# Chlorocebus sabaeus DR1, Down-regulator of transcription 1 [A0A0D9S6Q9]

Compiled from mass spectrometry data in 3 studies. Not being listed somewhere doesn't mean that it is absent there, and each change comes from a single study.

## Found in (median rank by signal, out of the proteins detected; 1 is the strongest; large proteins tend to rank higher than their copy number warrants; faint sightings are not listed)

  COS-7 cells; rank 870 of 7900 (1 study)
  Vero E6 cells; rank 2900 of 6100 (1 study)
  Vero E6 cells (Chlorocebus sabaeus with Severe acute respiratory syndrome coronavirus 2); rank 2800 of 5300 (2 studies, 2700 to 2900)